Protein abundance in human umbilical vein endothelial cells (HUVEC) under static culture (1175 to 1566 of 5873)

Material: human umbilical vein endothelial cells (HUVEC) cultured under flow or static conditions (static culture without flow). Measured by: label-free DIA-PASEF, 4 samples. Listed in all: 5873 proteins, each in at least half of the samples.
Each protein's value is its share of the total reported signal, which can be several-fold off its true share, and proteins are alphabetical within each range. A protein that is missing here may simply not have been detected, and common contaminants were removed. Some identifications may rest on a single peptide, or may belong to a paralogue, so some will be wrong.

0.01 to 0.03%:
- AAK1 – AP2-associated protein kinase 1 [Q2M2I8]
- ABCF1 – ATP-binding cassette sub-family F member 1 [Q8NE71]
- ACIN1 – Apoptotic chromatin condensation inducer in the nucleus [Q9UKV3]
- ACOT13 – Acyl-coenzyme A thioesterase 13 [Q9NPJ3]
- ACSL3 – Fatty acid CoA ligase Acsl3 [O95573]
- ACTR5 – Actin-related protein 5 [Q9H9F9]
- ADK – Adenosine kinase [P55263]
- AFG3L2 – Mitochondrial inner membrane m-AAA protease component AFG3L2 [Q9Y4W6]
- AGPS – Alkyldihydroxyacetonephosphate synthase, peroxisomal [O00116]
- AIFM1 – Apoptosis-inducing factor 1, mitochondrial [O95831]
- ALDH1B1 – Aldehyde dehydrogenase X, mitochondrial [P30837]
- ALDH6A1 – Methylmalonate-semialdehyde/malonate-semialdehyde dehydrogenase [acylating], mitochondrial [Q02252]
- ANP32B – Acidic leucine-rich nuclear phosphoprotein 32 family member B [Q92688]
- AP1M1 – AP-1 complex subunit mu-1 [Q9BXS5]
- AP3B1 – AP-3 complex subunit beta-1 [O00203]
- AP3D1 – AP-3 complex subunit delta-1 [O14617]
- APEH – Acylamino-acid-releasing enzyme [P13798]
- APP – Amyloid-beta precursor protein [P05067]
- ARL3 – ADP-ribosylation factor-like protein 3 [P36405]
- ARPP19 – cAMP-regulated phosphoprotein 19 [P56211]
- ASPH – Aspartyl/asparaginyl beta-hydroxylase [Q12797]
- ATL3 – Atlastin-3 [Q6DD88]
- ATM – Serine-protein kinase ATM [Q13315]
- ATP1B3 – Sodium/potassium-transporting ATPase subunit beta-3 [P54709]
- ATP5F1E/ATP5F1EP2 – ATP synthase F(1) complex subunit epsilon, mitochondrial [P56381]
- ATP6V0A1 – V-type proton ATPase 116 kDa subunit a 1 [Q93050]
- ATP6V1E1 – V-type proton ATPase subunit E 1 [P36543]
- B4GALT5 – Beta-1,4-galactosyltransferase 5 [O43286]
- BACC1 – BPTF-associated chromatin complex component 1 [Q8IXM2]
- BAG3 – BAG family molecular chaperone regulator 3 [O95817]
- BCAR1 – Breast cancer anti-estrogen resistance protein 1 [P56945]
- BCLAF1 – Bcl-2-associated transcription factor 1 [Q9NYF8]
- BRIX1 – Ribosome biogenesis protein BRX1 homolog [Q8TDN6]
- BTF3 – Transcription factor BTF3 [P20290]
- CARHSP1 – Calcium-regulated heat-stable protein 1 [Q9Y2V2]
- CARM1 – Histone-arginine methyltransferase CARM1 [Q86X55]
- CARS1 – Cysteine--tRNA ligase, cytoplasmic [P49589]
- CASP3 – Caspase-3 [P42574]
- CAT – Catalase [P04040]
- CBR1 – Carbonyl reductase [NADPH] 1 [P16152]
- CCNL1 – Cyclin-L1 [Q9UK58]
- CD2AP – CD2-associated protein [Q9Y5K6]
- CD47 – Leukocyte surface antigen CD47 [Q08722]
- CD63 – CD63 antigen [P08962]
- CDC42 – Cell division control protein 42 homolog [P60953]
- CDC42BPB – Serine/threonine-protein kinase MRCK beta [Q9Y5S2]
- CDC5L – Cell division cycle 5-like protein [Q99459]
- CDH13 – Cadherin-13 [P55290]
- CDIPT – CDP-diacylglycerol--inositol 3-phosphatidyltransferase [O14735]
- CEPT1 – Choline/ethanolaminephosphotransferase 1 [Q9Y6K0]
- CFDP1 – Craniofacial development protein 1 [Q9UEE9]
- CHCHD3 – MICOS complex subunit MIC19 [Q9NX63]
- CHD4 – Chromodomain-helicase-DNA-binding protein 4 [Q14839]
- CHLSN – Protein cholesin [Q9BRJ6]
- CHMP1A – Charged multivesicular body protein 1a [Q9HD42]
- CHMP2A – Charged multivesicular body protein 2a [O43633]
- CHORDC1 – Cysteine and histidine-rich domain-containing protein 1 [Q9UHD1]
- CHP1 – Calcineurin B homologous protein 1 [Q99653]
- CKAP5 – Cytoskeleton-associated protein 5 [Q14008]
- CLEC14A – C-type lectin domain family 14 member A [Q86T13]
- CLINT1 – Clathrin interactor 1 [Q14677]
- CLPP – ATP-dependent Clp protease proteolytic subunit, mitochondrial [Q16740]
- CLU – Clusterin [P10909]
- CNP – 2',3'-cyclic-nucleotide 3'-phosphodiesterase [P09543]
- CNRIP1 – CB1 cannabinoid receptor-interacting protein 1 [Q96F85]
- COMMD1 – COMM domain-containing protein 1 [Q8N668]
- COMT – Catechol O-methyltransferase [P21964]
- COPG2 – Coatomer subunit gamma-2 [Q9UBF2]
- COPS4 – COP9 signalosome complex subunit 4 [Q9BT78]
- COPS8 – COP9 signalosome complex subunit 8 [Q99627]
- COX5A – Cytochrome c oxidase subunit 5A, mitochondrial [P20674]
- COX6B1 – Cytochrome c oxidase subunit 6B1 [P14854]
- CPT1A – Carnitine O-palmitoyltransferase 1, liver isoform [P50416]
- CSDE1 – Cold shock domain-containing protein E1 [O75534]
- CSK – Tyrosine-protein kinase CSK [P41240]
- CSTF2T – Cleavage stimulation factor subunit 2 tau variant [Q9H0L4]
- CTPS1 – CTP synthase 1 [P17812]
- CTPS2 – CTP synthase 2 [Q9NRF8]
- CUL4A – Cullin-4A [Q13619]
- CUL4B – Cullin-4B [Q13620]
- CYB5A – Cytochrome b5 [P00167]
- CYRIB – CYFIP-related Rac1 interactor B [Q9NUQ9]
- CZIB – CXXC motif containing zinc binding protein [Q9NWV4]
- DAG1 – Dystroglycan 1 [Q14118]
- DAZAP1 – DAZ-associated protein 1 [Q96EP5]
- DCTN4 – Dynactin subunit 4 [Q9UJW0]
- DDAH1 – N(G),N(G)-dimethylarginine dimethylaminohydrolase 1 [O94760]
- DDX23 – Probable ATP-dependent RNA helicase DDX23 [Q9BUQ8]
- DDX46 – Probable ATP-dependent RNA helicase DDX46 [Q7L014]
- DEK – Protein DEK [P35659]
- DHX30 – ATP-dependent RNA helicase DHX30 [Q7L2E3]
- DIABLO – Diablo IAP-binding mitochondrial protein [Q9NR28]
- DNAJA1 – DnaJ homolog subfamily A member 1 [P31689]
- DNAJA2 – DnaJ homolog subfamily A member 2 [O60884]
- DNAJB1 – DnaJ homolog subfamily B member 1 [P25685]
- DNAJC8 – DnaJ homolog subfamily C member 8 [O75937]
- DNASE2 – Deoxyribonuclease-2-alpha [O00115]
- DNM1L – Dynamin-1-like protein [O00429]
- DOCK6 – Dedicator of cytokinesis protein 6 [Q96HP0]
- DOCK9 – Dedicator of cytokinesis protein 9 [Q9BZ29]
- DOP1B – Protein DOP1B [Q9Y3R5]
- DPM1 – Dolichol-phosphate mannosyltransferase subunit 1 [O60762]
- DRG1 – Developmentally-regulated GTP-binding protein 1 [Q9Y295]
- DYNC1LI1 – Cytoplasmic dynein 1 light intermediate chain 1 [Q9Y6G9]
- ECI2 – Enoyl-CoA delta isomerase 2 [O75521]
- EIF1 – Eukaryotic translation initiation factor 1 [P41567]
- EIF1AY/EIF1AX – Eukaryotic translation initiation factor 1A, Y-chromosomal [O14602]
- EIF2A – Eukaryotic translation initiation factor 2A [Q9BY44]
- EIF2B5 – Translation initiation factor eIF2B subunit epsilon [Q13144]
- EIF3D – Eukaryotic translation initiation factor 3 subunit D [O15371]
- EIF3J – Eukaryotic translation initiation factor 3 subunit J [O75822]
- EIF3M – Eukaryotic translation initiation factor 3 subunit M [Q7L2H7]
- EIF4A2 – Eukaryotic initiation factor 4A-II [Q14240]
- EIF4E – Eukaryotic translation initiation factor 4E [P06730]
- EMC1 – ER membrane protein complex subunit 1 [Q8N766]
- ERAP1 – Endoplasmic reticulum aminopeptidase 1 [Q9NZ08]
- ERAP2 – Endoplasmic reticulum aminopeptidase 2 [Q6P179]
- ERG – Transcriptional regulator ERG [P11308]
- ERLIN1 – Erlin-1 [O75477]
- ERLIN2 – Erlin-2 [O94905]
- ESAM – Endothelial cell-selective adhesion molecule [Q96AP7]
- ESYT2 – Extended synaptotagmin-2 [A0FGR8]
- EXOC2 – Exocyst complex component 2 [Q96KP1]
- FAF2 – FAS-associated factor 2 [Q96CS3]
- FAM107B – Protein FAM107B [Q9H098]
- FAM114A1 – Protein NOXP20 [Q8IWE2]
- FARSA – Phenylalanine--tRNA ligase alpha subunit [Q9Y285]
- FBLIM1 – Filamin-binding LIM protein 1 [Q8WUP2]
- FDXR – NADPH:adrenodoxin oxidoreductase, mitochondrial [P22570]
- FEN1 – Flap endonuclease 1 [P39748]
- FKBP4 – Peptidyl-prolyl cis-trans isomerase FKBP4 [Q02790]
- FKBP9 – Peptidyl-prolyl cis-trans isomerase FKBP9 [O95302]
- FLJ45252 – Uncharacterized protein FLJ45252 [Q6ZSR9]
- FUBP3 – Far upstream element-binding protein 3 [Q96I24]
- FXR1 – RNA-binding protein FXR1 [P51114]
- FXR2 – RNA-binding protein FXR2 [P51116]
- GALE – UDP-glucose 4-epimerase [Q14376]
- GCN1 – Stalled ribosome sensor GCN1 [Q92616]
- GFPT2 – Glutamine--fructose-6-phosphate aminotransferase [isomerizing] 2 [O94808]
- GIMAP8 – GTPase IMAP family member 8 [Q8ND71]
- GMPS – GMP synthase [glutamine-hydrolyzing] [P49915]
- GNAS – Guanine nucleotide-binding protein G(s) subunit alpha isoforms short [P63092]
- GOT1 – Aspartate aminotransferase, cytoplasmic [P17174]
- GRB2 – Growth factor receptor-bound protein 2 [P62993]
- GRPEL1 – GrpE protein homolog 1, mitochondrial [Q9HAV7]
- GSS – Glutathione synthetase [P48637]
- GSTM3 – Glutathione S-transferase Mu 3 [P21266]
- GTF2I – General transcription factor II-I [P78347]
- GTPBP4 – GTP-binding protein 4 [Q9BZE4]
- H1-10 – Histone H1.10 [Q92522]
- H6PD – GDH/6PGL endoplasmic bifunctional protein [O95479]
- HADH – Hydroxyacyl-coenzyme A dehydrogenase, mitochondrial [Q16836]
- HAGH – Hydroxyacylglutathione hydrolase, mitochondrial [Q16775]
- HCFC1 – Host cell factor 1 [P51610]
- HCLS1 – Hematopoietic lineage cell-specific protein [P14317]
- HEBP1 – Heme-binding protein 1 [Q9NRV9]
- HEBP2 – Heme-binding protein 2 [Q9Y5Z4]
- HEXA – Beta-hexosaminidase subunit alpha [P06865]
- HNRNPUL1 – Heterogeneous nuclear ribonucleoprotein U-like protein 1 [Q9BUJ2]
- HYI – Putative hydroxypyruvate isomerase [Q5T013]
- IDE – Insulin-degrading enzyme [P14735]
- IGF2BP3 – Insulin-like growth factor 2 mRNA-binding protein 3 [O00425]
- ILK – Scaffold protein ILK [Q13418]
- IMPDH1 – Inosine-5'-monophosphate dehydrogenase 1 [P20839]
- ISYNA1 – Inositol-3-phosphate synthase 1 [Q9NPH2]
- ITGA6 – Integrin alpha-6 [P23229]
- ITGAV – Integrin alpha-V [P06756]
- ITPRID2 – Protein ITPRID2 [P28290]
- KANK3 – KN motif and ankyrin repeat domain-containing protein 3 [Q6NY19]
- KPNA6 – Importin subunit alpha-7 [O60684]
- KTN1 – Kinectin [Q86UP2]
- LAMA4 – Laminin subunit alpha-4 [Q16363]
- LAMTOR1 – Ragulator complex protein LAMTOR1 [Q6IAA8]
- LAMTOR3 – Ragulator complex protein LAMTOR3 [Q9UHA4]
- LBR – Delta(14)-sterol reductase LBR [Q14739]
- LEMD2 – LEM domain-containing protein 2 [Q8NC56]
- LGALS8 – Galectin-8 [O00214]
- LIMS1 – LIM and senescent cell antigen-like-containing domain protein 1 [P48059]
- LMAN2 – Vesicular integral-membrane protein VIP36 [Q12907]
- LONP1 – Lon protease homolog, mitochondrial [P36776]
- LRRC9 – Leucine-rich repeat-containing protein 9 [Q6ZRR7]
- LSM3 – U6 snRNA-associated Sm-like protein LSm3 [P62310]
- LSM4 – U6 snRNA-associated Sm-like protein LSm4 [Q9Y4Z0]
- LSM6 – U6 snRNA-associated Sm-like protein LSm6 [P62312]
- LSM8 – U6 snRNA-associated Sm-like protein LSm8 [O95777]
- LYPLA2 – Acyl-protein thioesterase 2 [O95372]
- MACF1 – Microtubule-actin cross-linking factor 1, isoforms 1/2/3/4/5 [Q9UPN3]
- MAGED2 – Melanoma-associated antigen D2 [Q9UNF1]
- MAGOH – Protein mago nashi homolog [P61326]
- MAN2A2 – Alpha-mannosidase 2x [P49641]
- MAP1S – Microtubule-associated protein 1S [Q66K74]
- MAP4K4 – Mitogen-activated protein kinase kinase kinase kinase 4 [O95819]
- ME2 – NAD-dependent malic enzyme, mitochondrial [P23368]
- MKI67 – Proliferation marker protein Ki-67 [P46013]
- MMP1 – Interstitial collagenase [P03956]
- MOB1B/MOB1A – MOB kinase activator 1B [Q7L9L4]
- MOB4 – MOB-like protein phocein [Q9Y3A3]
- MRI1 – Methylthioribose-1-phosphate isomerase [Q9BV20]
- MT-ATP8 – ATP synthase F(0) complex subunit 8 [P03928]
- MTA2 – Metastasis-associated protein MTA2 [O94776]
- MTAP – S-methyl-5'-thioadenosine phosphorylase [Q13126]
- MTHFD1L – Monofunctional C1-tetrahydrofolate synthase, mitochondrial [Q6UB35]
- MYADM – Myeloid-associated differentiation marker [Q96S97]
- MYG1 – MYG1 exonuclease [Q9HB07]
- MYO5A – Unconventional myosin-Va [Q9Y4I1]
- NAA10 – N-alpha-acetyltransferase 10 [P41227]
- NAA15 – N-alpha-acetyltransferase 15, NatA auxiliary subunit [Q9BXJ9]
- NAA25 – N-alpha-acetyltransferase 25, NatB auxiliary subunit [Q14CX7]
- NCKAP1 – Nck-associated protein 1 [Q9Y2A7]
- NCLN – BOS complex subunit NCLN [Q969V3]
- NCSTN – Nicastrin [Q92542]
- NDUFA9 – NADH dehydrogenase [ubiquinone] 1 alpha subcomplex subunit 9, mitochondrial [Q16795]
- NDUFAF2 – NADH dehydrogenase [ubiquinone] 1 alpha subcomplex assembly factor 2 [Q8N183]
- NDUFB10 – NADH dehydrogenase [ubiquinone] 1 beta subcomplex subunit 10 [O96000]
- NDUFB8 – NADH dehydrogenase [ubiquinone] 1 beta subcomplex subunit 8, mitochondrial [O95169]
- NDUFS3 – NADH dehydrogenase [ubiquinone] iron-sulfur protein 3, mitochondrial [O75489]
- NDUFV2 – NADH dehydrogenase [ubiquinone] flavoprotein 2, mitochondrial [P19404]
- NIPSNAP1 – Protein NipSnap homolog 1 [Q9BPW8]
- NIPSNAP2 – Protein NipSnap homolog 2 [O75323]
- NIPSNAP3A – Protein NipSnap homolog 3A [Q9UFN0]
- NME3 – Nucleoside diphosphate kinase 3 [Q13232]
- NOL11 – Nucleolar protein 11 [Q9H8H0]
- NOP2 – 28S rRNA (cytosine(4447)-C(5))-methyltransferase [P46087]
- NOS3 – Nitric oxide synthase 3 [P29474]
- NPTN – Neuroplastin [Q9Y639]
- NSF – Vesicle-fusing ATPase [P46459]
- NSUN2 – RNA cytosine C(5)-methyltransferase NSUN2 [Q08J23]
- NUCKS1 – Nuclear ubiquitous casein and cyclin-dependent kinase substrate 1 [Q9H1E3]
- NUP98 – Nuclear pore complex protein Nup98-Nup96 [P52948]
- OCIAD1 – OCIA domain-containing protein 1 [Q9NX40]
- OSTC – Oligosaccharyltransferase complex subunit OSTC [Q9NRP0]
- OSTF1 – Osteoclast-stimulating factor 1 [Q92882]
- P3H4 – Endoplasmic reticulum protein SC65 [Q92791]
- P4HA1 – Prolyl 4-hydroxylase subunit alpha-1 [P13674]
- PABPN1 – Polyadenylate-binding protein 2 [Q86U42]
- PACSIN2 – Protein kinase C and casein kinase substrate in neurons protein 2 [Q9UNF0]
- PALMD – Palmdelphin [Q9NP74]
- PAPSS1 – Bifunctional 3'-phosphoadenosine 5'-phosphosulfate synthase 1 [O43252]
- PBDC1 – Protein PBDC1 [Q9BVG4]
- PCDH1 – Protocadherin-1 [Q08174]
- PCDH10 – Protocadherin-10 [Q9P2E7]
- PCYOX1 – Prenylcysteine oxidase 1 [Q9UHG3]
- PEA15 – Astrocytic phosphoprotein PEA-15 [Q15121]
- PFN2 – Profilin-2 [P35080]
- PGAM5 – Serine/threonine-protein phosphatase PGAM5, mitochondrial [Q96HS1]
- PGM2L1 – Glucose 1,6-bisphosphate synthase [Q6PCE3]
- PICALM – Phosphatidylinositol-binding clathrin assembly protein [Q13492]
- PIK3C2A – Phosphatidylinositol 4-phosphate 3-kinase C2 domain-containing subunit alpha [O00443]
- PITPNA – Phosphatidylinositol transfer protein alpha isoform [Q00169]
- PLBD2 – Putative phospholipase B-like 2 [Q8NHP8]
- PLXND1 – Plexin-D1 [Q9Y4D7]
- PMPCB – Mitochondrial-processing peptidase subunit beta [O75439]
- POR – NADPH--cytochrome P450 reductase [P16435]
- PPIC – Peptidyl-prolyl cis-trans isomerase C [P45877]
- PPIH – Peptidyl-prolyl cis-trans isomerase H [O43447]
- PPIL1 – Peptidyl-prolyl cis-trans isomerase-like 1 [Q9Y3C6]
- PPP1CB – Serine/threonine-protein phosphatase PP1-beta catalytic subunit [P62140]
- PPP1R11 – E3 ubiquitin-protein ligase PPP1R11 [O60927]
- PPP1R14B – Protein phosphatase 1 regulatory subunit 14B [Q96C90]
- PPP1R18 – Phostensin [Q6NYC8]
- PPP5C – Serine/threonine-protein phosphatase 5 [P53041]
- PPT1 – Palmitoyl-protein thioesterase 1 [P50897]
- PREP – Prolyl endopeptidase [P48147]
- PRKACB – cAMP-dependent protein kinase catalytic subunit beta [P22694]
- PRPF40A – Pre-mRNA-processing factor 40 homolog A [O75400]
- PRPS1 – Ribose-phosphate pyrophosphokinase 1 [P60891]
- PSAT1 – Phosphoserine aminotransferase [Q9Y617]
- PSME3 – Proteasome activator complex subunit 3 [P61289]
- PSPC1 – Paraspeckle component 1 [Q8WXF1]
- PTGR1 – Prostaglandin reductase 1 [Q14914]
- PTK2 – Focal adhesion kinase 1 [Q05397]
- PTMA – Prothymosin alpha [P06454]
- PTPA – Serine/threonine-protein phosphatase 2A activator [Q15257]
- PTPRB – Receptor-type tyrosine-protein phosphatase beta [P23467]
- PXDN – Peroxidasin homolog [Q92626]
- RAB10 – Ras-related protein Rab-10 [P61026]
- RAB13 – Ras-related protein Rab-13 [P51153]
- RAB27A – Ras-related protein Rab-27A [P51159]
- RAB3D – Ras-related protein Rab-3D [O95716]
- RAC2 – Ras-related C3 botulinum toxin substrate 2 [P15153]
- RAI14 – Ankycorbin [Q9P0K7]
- RAP2B – Ras-related protein Rap-2b [P61225]
- RBBP7 – Histone-binding protein RBBP7 [Q16576]
- RBM12 – RNA-binding protein 12 [Q9NTZ6]
- RBM25 – RNA-binding protein 25 [P49756]
- RBM3 – RNA-binding protein 3 [P98179]
- RBM39 – RNA-binding protein 39 [Q14498]
- RBM4B – RNA-binding protein 4B [Q9BQ04]
- RCN2 – Reticulocalbin-2 [Q14257]
- RDH11 – Retinol dehydrogenase 11 [Q8TC12]
- REEP5 – Receptor expression-enhancing protein 5 [Q00765]
- RELA – Transcription factor p65 [Q04206]
- RELL1 – RELT-like protein 1 [Q8IUW5]
- RIPOR1 – Rho family-interacting cell polarization regulator 1 [Q6ZS17]
- RLIG1 – RNA ligase 1 [Q8N999]
- RO60 – RNA-binding protein RO60 [P10155]
- RPA2 – Replication protein A 32 kDa subunit [P15927]
- RPRD1B – Regulation of nuclear pre-mRNA domain-containing protein 1B [Q9NQG5]
- RRM1 – Ribonucleoside-diphosphate reductase large subunit [P23921]
- S100A16 – Protein S100-A16 [Q96FQ6]
- SAE1 – SUMO-activating enzyme subunit 1 [Q9UBE0]
- SAFB – Scaffold attachment factor B1 [Q15424]
- SAFB2 – Scaffold attachment factor B2 [Q14151]
- SART3 – Spliceosome associated factor 3, U4/U6 recycling protein [Q15020]
- SCRN1 – Secernin-1 [Q12765]
- SEC23B – Protein transport protein Sec23B [Q15437]
- SEPTIN10 – Septin-10 [Q9P0V9]
- SF3A2 – Splicing factor 3A subunit 2 [Q15428]
- SF3A3 – Splicing factor 3A subunit 3 [Q12874]
- SH3BP4 – SH3 domain-binding protein 4 [Q9P0V3]
- SH3GLB1 – Endophilin-B1 [Q9Y371]
- SH3GLB2 – Endophilin-B2 [Q9NR46]
- SKIC8 – Superkiller complex protein 8 [Q9GZS3]
- SKP1 – S-phase kinase-associated protein 1 [P63208]
- SLC16A3 – Monocarboxylate transporter 4 [O15427]
- SLC25A11 – Mitochondrial 2-oxoglutarate/malate carrier protein [Q02978]
- SLC25A12 – Electrogenic aspartate/glutamate antiporter SLC25A12, mitochondrial [O75746]
- SLC25A13 – Electrogenic aspartate/glutamate antiporter SLC25A13, mitochondrial [Q9UJS0]
- SLC29A1 – Equilibrative nucleoside transporter 1 [Q99808]
- SLC30A7 – Zinc transporter 7 [Q8NEW0]
- SNCG – Gamma-synuclein [O76070]
- SNRNP40 – U5 small nuclear ribonucleoprotein 40 kDa protein [Q96DI7]
- SNRPA – U1 small nuclear ribonucleoprotein A [P09012]
- SNRPC – U1 small nuclear ribonucleoprotein C [P09234]
- SNU13 – NHP2-like protein 1 [P55769]
- SNX2 – Sorting nexin-2 [O60749]
- SNX6 – Sorting nexin-6 [Q9UNH7]
- SNX9 – Sorting nexin-9 [Q9Y5X1]
- SON – Protein SON [P18583]
- SORBS2 – Sorbin and SH3 domain-containing protein 2 [O94875]
- SPCS3 – Signal peptidase complex subunit 3 [P61009]
- SRPRA – Signal recognition particle receptor subunit alpha [P08240]
- SSB – Lupus La protein [P05455]
- STAB1 – Stabilin-1 [Q9NY15]
- STAT1 – Signal transducer and activator of transcription 1-alpha/beta [P42224]
- STAT3 – Signal transducer and activator of transcription 3 [P40763]
- STOML2 – Stomatin-like protein 2, mitochondrial [Q9UJZ1]
- SUCLA2 – Succinate--CoA ligase [ADP-forming] subunit beta, mitochondrial [Q9P2R7]
- SUCLG1 – Succinate--CoA ligase [ADP/GDP-forming] subunit alpha, mitochondrial [P53597]
- SUMO1 – Small ubiquitin-related modifier 1 [P63165]
- SUN2 – SUN domain-containing protein 2 [Q9UH99]
- SYNGR2 – Synaptogyrin-2 [O43760]
- TAX1BP3 – Tax1-binding protein 3 [O14907]
- TBCB – Tubulin-folding cofactor B [Q99426]
- TCERG1 – Transcription elongation regulator 1 [O14776]
- THEM6 – Protein THEM6 [Q8WUY1]
- THRAP3 – Thyroid hormone receptor-associated protein 3 [Q9Y2W1]
- TIE1 – Tyrosine-protein kinase receptor Tie-1 [P35590]
- TIGAR – Fructose-2,6-bisphosphatase TIGAR [Q9NQ88]
- TIMM44 – Mitochondrial import inner membrane translocase subunit TIM44 [O43615]
- TM9SF4 – Transmembrane 9 superfamily member 4 [Q92544]
- TMBIM1 – Protein lifeguard 3 [Q969X1]
- TMED7 – Transmembrane emp24 domain-containing protein 7 [Q9Y3B3]
- TMEM33 – Transmembrane protein 33 [P57088]
- TNKS1BP1 – 182 kDa tankyrase-1-binding protein [Q9C0C2]
- TOMM70 – Mitochondrial import receptor subunit TOM70 [O94826]
- TOR1AIP1 – Torsin-1A-interacting protein 1 [Q5JTV8]
- TPP1 – Tripeptidyl-peptidase 1 [O14773]
- TRAM1 – Translocating chain-associated membrane protein 1 [Q15629]
- TRIOBP – TRIO and F-actin-binding protein [Q9H2D6]
- TRIP10 – Cdc42-interacting protein 4 [Q15642]
- TRIP13 – Pachytene checkpoint protein 2 homolog [Q15645]
- TTC1 – Tetratricopeptide repeat protein 1 [Q99614]
- TTLL12 – Tubulin--tyrosine ligase-like protein 12 [Q14166]
- TUBB3 – Tubulin beta-3 chain [Q13509]
- TXLNA – Alpha-taxilin [P40222]
- U2AF1 – Splicing factor U2AF 35 kDa subunit [Q01081]
- UAP1 – UDP-N-acetylhexosamine pyrophosphorylase [Q16222]
- UBA3 – NEDD8-activating enzyme E1 catalytic subunit [Q8TBC4]
- UBA6 – Ubiquitin-like modifier-activating enzyme 6 [A0AVT1]
- UBAP2L – Ubiquitin-associated protein 2-like [Q14157]
- UBE2D2 – Ubiquitin-conjugating enzyme E2 D2 [P62837]
- UBE2I – SUMO-conjugating enzyme UBC9 [P63279]
- UBQLN4 – Ubiquilin-4 [Q9NRR5]
- UBTF – Nucleolar transcription factor 1 [P17480]
- UBXN1 – UBX domain-containing protein 1 [Q04323]
- UCHL3 – Ubiquitin carboxyl-terminal hydrolase isozyme L3 [P15374]
- UCHL5 – Ubiquitin carboxyl-terminal hydrolase isozyme L5 [Q9Y5K5]
- UFM1 – Ubiquitin-fold modifier 1 [P61960]
- UGGT2 – UDP-glucose:glycoprotein glucosyltransferase 2 [Q9NYU1]
- UNC45A – Protein unc-45 homolog A [Q9H3U1]
- UQCRB – Cytochrome b-c1 complex subunit 7 [P14927]
- UROD – Uroporphyrinogen decarboxylase [P06132]
- VAMP2 – Vesicle-associated membrane protein 2 [P63027]
- VASP – Vasodilator-stimulated phosphoprotein [P50552]
- VPS4B – Vacuolar protein sorting-associated protein 4B [O75351]
- VTA1 – Vacuolar protein sorting-associated protein VTA1 homolog [Q9NP79]
- XPNPEP1 – Xaa-Pro aminopeptidase 1 [Q9NQW7]
- XPOT – Exportin-T [O43592]
- YARS2 – Tyrosine--tRNA ligase, mitochondrial [Q9Y2Z4]
- YES1 – Tyrosine-protein kinase Yes [P07947]
- ZC3HAV1 – Zinc finger CCCH-type antiviral protein 1 [Q7Z2W4]